# Bacteroides thetaiotaomicron BT_0370 (Galactokinase)

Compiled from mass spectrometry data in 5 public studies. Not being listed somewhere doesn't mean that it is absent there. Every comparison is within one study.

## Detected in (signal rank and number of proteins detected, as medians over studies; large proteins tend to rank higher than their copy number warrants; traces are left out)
cultured cells (Bacteroides thetaiotaomicron with Agathobacter rectalis) — rank 71 of 2000 (1 study)
cultured cells — rank 110 of 1900 (4 studies, 72 to 120)

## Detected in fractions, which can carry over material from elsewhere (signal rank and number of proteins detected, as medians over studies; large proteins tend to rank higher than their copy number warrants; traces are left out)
cultured cells, membranes — rank 280 of 3200 (1 study)

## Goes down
whole cells of Bacteroides thetaiotaomicron VPI-5482; BT1221 (G6PDH) deletion vs wild type: 2.4x (n=6)